Proteins co-purifying with tagged RPM-1 from whole C. elegans versus a tagged GFP control

RPM-1 is a large PHR-family E3 ubiquitin ligase, the nematode counterpart of human MYCBP2, that acts as a signalling hub in neurons to stop axon outgrowth and organise synapses. Mixed-stage worms carrying an rpm-1 null mutation expressed RPM-1 fused to a Protein G and streptavidin-binding peptide tag from the native rpm-1 promoter. The tagged protein was either normal or carried a point mutation that inactivates its RING ligase domain, which stabilises and traps ubiquitination substrates. Proteins pulled down from whole-worm lysates were compared with pull-downs from worms expressing the same tag fused to GFP.

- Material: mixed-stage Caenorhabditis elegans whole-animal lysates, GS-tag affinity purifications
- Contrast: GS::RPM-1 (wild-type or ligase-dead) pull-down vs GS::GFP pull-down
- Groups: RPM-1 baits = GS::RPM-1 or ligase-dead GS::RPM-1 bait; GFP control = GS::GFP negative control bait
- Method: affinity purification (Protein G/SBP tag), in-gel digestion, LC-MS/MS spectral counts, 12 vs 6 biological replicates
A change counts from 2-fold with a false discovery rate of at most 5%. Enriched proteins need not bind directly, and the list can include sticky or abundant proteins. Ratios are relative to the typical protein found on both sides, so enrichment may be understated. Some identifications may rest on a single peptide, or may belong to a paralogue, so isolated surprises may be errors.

Of 1824 proteins tested, 37 were enriched.

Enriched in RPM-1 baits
- sma-1 (Spectrin beta chain) [26x, 12/12 agree, q=9e-07]
- CELE_Y67D8A.2 (Phosphorylase b kinase regulatory subunit) [16x, 12/12 agree, q=2e-07]
- lfi-1 (Lin-5 (Five) Interacting protein) [13x, 12/12 agree, q=2e-05]
- pab-2 (Polyadenylate-binding protein) [12x, 12/12 agree, q=4e-06]
- ubr-5 (UBR E3 ubiquitin ligase homolog) [9x, 11/12 agree, q=0.0005]
- fln-2 (FiLamiN (Actin binding protein) homolog) [7.9x, 11/12 agree, q=0.001]
- C14B9.8 (Probable phosphorylase b kinase regulatory subunit alpha) [7.9x, 12/12 agree, q=1e-05]
- spc-1 (SPeCtrin) [7.3x, 12/12 agree, q=0.0001]
- CELE_H03A11.2 (NLPC_P60 domain-containing protein) [7x, 12/12 agree, q=7e-05]
- CELE_Y50D7A.3 (phosphorylase kinase) [6.8x, 12/12 agree, q=6e-06]
- CELE_Y47G6A.15 (DUF148 domain-containing protein) [5.9x, 11/12 agree, q=0.003]
- ntl-4 (NOT-Like (Yeast CCR4/NOT complex component)) [5.8x, 12/12 agree, q=0.0001]
- hrpf-1 (HnRNP F homolog) [5.7x, 12/12 agree, q=0.0005]
- fln-1 (FiLamiN (Actin binding protein) homolog) [5.1x, 11/12 agree, q=0.01]
- car-1 (Protein LSM14 homolog car-1) [4.3x, 11/12 agree, q=0.02]
- hsp-43 (Heat Shock Protein) [4.1x, 10/12 agree, q=0.01]
- edc-3 (Yeast Enhancer of DeCapping homolog) [4x, 12/12 agree, q=0.0008]
- gls-1 (Germline survival defective-1) [4x, 10/12 agree, q=0.02]
- gld-1 (Female germline-specific tumor suppressor gld-1) [3.8x, 12/12 agree, q=0.0004]
- lam-1 (LAMinin related. See also lmb) [3.6x, 10/12 agree, q=0.03]
- dlat-1 (Dihydrolipoyllysine-residue acetyltransferase component of pyruvate dehydrogenase complex, mitochondrial) [3.5x, 11/12 agree, q=0.02]
- ketn-1 (Kettin homolog) [3.4x, 12/12 agree, q=0.007]
- myo-2 (Myosin-2) [3.3x, 12/12 agree, q=0.01]
- ifa-4 (Intermediate filament protein ifa-4) [3.1x, 10/12 agree, q=0.02]
- cgh-1 (ATP-dependent RNA helicase cgh-1) [3x, 12/12 agree, q=0.0001]
- ifa-1 (Intermediate filament protein ifa-1) [2.9x, 11/12 agree, q=0.04]
- tln-1 (I/LWEQ domain-containing protein) [2.9x, 12/12 agree, q=0.003]
- lec-4 (Galectin) [2.9x, 10/12 agree, q=0.03]
- CELE_H17B01.2 (Collagen alpha-5(IV) chain) [2.8x, 12/12 agree, q=0.02]
- cey-2 (C. Elegans Y-box) [2.6x, 11/12 agree, q=0.006]
- clik-1 (CaLponIn-liKe proteins) [2.4x, 11/12 agree, q=0.01]
- let-805 (Myotactin form B) [2.1x, 11/12 agree, q=0.05]

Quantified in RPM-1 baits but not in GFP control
- rpm-1 (E3 ubiquitin-protein ligase rpm-1) [12/12 replicates]
- rae-1 (mRNA export factor rae-1) [12/12 replicates]
- glo-4 (X-linked retinitis pigmentosa GTPase regulator homolog) [12/12 replicates]
- fsn-1 (F-box/SPRY domain-containing protein 1) [12/12 replicates]
- unc-51 (Serine/threonine-protein kinase unc-51) [11/12 replicates]

The established RPM-1 partners RAE-1, GLO-4 and FSN-1 and the known substrate UNC-51 were detected only with the RPM-1 baits. The integrin-linked adhesion protein talin (TLN-1), filamins and spectrins were also enriched with the baits. Several enriched proteins are germline RNA-granule components such as CAR-1, CGH-1, GLD-1, GLS-1 and EDC-3, which are abundant in whole worms and may partly reflect nonspecific co-purification. The bait group pools wild-type and ligase-dead RPM-1, so it does not separate stable binders from trapped substrates.